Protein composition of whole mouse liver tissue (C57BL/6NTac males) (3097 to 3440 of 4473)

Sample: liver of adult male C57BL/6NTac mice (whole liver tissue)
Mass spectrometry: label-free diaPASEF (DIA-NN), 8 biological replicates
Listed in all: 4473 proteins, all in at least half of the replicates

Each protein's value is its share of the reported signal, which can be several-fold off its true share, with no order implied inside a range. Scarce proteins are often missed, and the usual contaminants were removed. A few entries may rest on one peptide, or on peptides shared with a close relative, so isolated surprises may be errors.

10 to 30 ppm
Aak1
Abcc6
Abraxas2
Acbd3
Acp5
Acyp2
Adsl
Aggf1
Ahdc1
Alpl
Amotl2
Amt
Ankrd40
Ap2a2
Aplf
Aqp1
Aqp9
Arap3
Arhgef5
Arl6ip1
Arsg
Atn1
Atp11c
Atp6v1a
B4galnt1
Bacc1
Bach1
Baiap2l1
Bcar1
Brd3
Bst1
C8a
Camk2n1
Camsap3
Capn2
Cenpv
Cep68
Cers2
Cfh
Cgref1
Chmp2b
Clec1b
Clip2
Cmah
Col6a1
Cops4
Coro1a
Crebbp
Crem
Cse1l
Ctnnbl1
Cuedc2
Cyrib
Cystm1
Dctn6
Ddx19a
Ddx46
Dhrs7
Dhtkd1
Dis3l2
Dmac2
Dmtn
Dnajc11
Dnajc21
Dnajc28
Dnajc3
Dnase2
Dnm2
Dpt
Drap1
Drg1
Dsp
Dync1li2
E2f4
Eaf1
Echdc3
Eef1akmt1
Eif1ad
Eif1ax
Eif3e
Eloa
Elovl2
Elp5
Emc7
Enpp1
Enpp5
Entpd5
Ero1a
Evi2b
Exosc10
Exph5
Fads2
Fam13a
Fam222b
Fhit
Filip1l
Fkbp10
Fkbp7
Flot1
Flt4
Frs2
Gabpb2
Gas2
Gata4
Gch1
Gckr
Gcn1
Gda
Gemin2
Gfus
Gigyf1
Gnai2
Gnaq
Gnb1
Gnpnat1
Golm2
Gp9
Gpam
Gpd1l
Gpx4
Grb14
Gsta2/Gsta1
Gtf2h5
Hbb-y
Hccs
Hddc2
Heg1
Hhex
Hnmt
Hook1
Hpn
Hsd3b1/Hsd3b3/Hsd3b5
Hspa13
Hspa4l
Icam2
Ighm
Ikbip
Il18
Impdh2
Inhca
Inpp5f
Irgm1
Islr
Itga3
Itih2
Jund
Kctd12
Kiaa0232
Klf3
Kpna3
Lars1
Lgals8
Llph
Lrrc20
Lss
Ly6a
Macf1
Maco1
Magi3
Man2a1
Mapk1
Mars1
Masp1
Mast3
Mat2b
Mdc1
Med4
Metap1
Mff
Mier3
Mlf2
Mllt10
Mlycd
Mpc1
Mpdz
Mpp1
Mrgbp
Mrpl15
Mrpl39
Mrtfa
Msn
Mtap
Mtmr3
Mug2
Mydgf
Myl11
Naga
Ncoa3
Ncoa6
Ndufa3
Ndufa6
Ndufb2
Nfs1
Nfx1
Nkap
Nmt1
Nsd3
Nsrp1
Nt5c3a
Ntm
Ntpcr
Osmr
Ostm1
P01636 (Ig kappa chain V-V region MOPC 149)
P2rx4
P33monox
Pgp
Phf23
Phyhip
Pik3c2a
Pinx1
Pitrm1
Pkp4
Plaa
Plbd1
Pld3
Plekha7
Plekhg3
Plvap
Pmpcb
Pnisr
Polb
Polr1c
Polr2f
Pou2f1
Ppdpf
Ppih
Ppil3
Ppp1r1b
Prkaa2
Proz
Prrc1
Pstpip2
Ptgfrn
Ptprg
Pxmp2
Q8WUR0 (Protein C19orf12 homolog)
R3hcc1
Rab18
Raly
Ramp2
Ranbp10
Ranbp2
Rbm25
Rbm39
Rbm7
Rbsn
Rdh14
Retn
Retreg2
Rigi
Rimoc1
Ring1
Rnf125
Rnf149
Rnpep
Rps11
Rpusd3
Rtp3
Ruvbl1
Ryr2
S100a16
Sap18
Saysd1
Scamp1
Sec61a1
Selp
Serpina3n
Serpinh1
Setd2
Sf3b3
Sgk2
Sh3d19
Siae
Sin3a
Skt
Slc12a7
Slc25a22
Slc26a1
Slc39a4
Slc39a7
Slc4a1
Slc4a4
Slc7a2
Slco2b1
Smarcc2
Smpdl3a
Snrpe
Snx7
Sox5
Spint2
Sptb/Sptbn1
Ssna1
Ssrp1
Stt3b
Stx5
Taf8
Tango2
Tarbp2
Tardbp
Tenm3
Terf2ip
Timm10b
Tmcc3
Tmco1
Tmed1
Tmed10
Tmem106b
Tmem256
Tnfrsf1a
Tomm22
Tp53bp2
Trim23
Triobp
Trip12
Trnt1
Tspan31
Txndc9
Tymp
Ubr4
Ubxn4
Ufc1
Uqcc3
Vwf
Wars1
Wasl
Wdr1
Wdr91
Wiz
Wwtr1
Xab2
Xaf1
Xiap
Xrn2
Yipf6
Yme1l1
Zc3h8
Zcchc9
Zfand1
Zfand5
Zfyve19
Znf143
Znf691
Znf787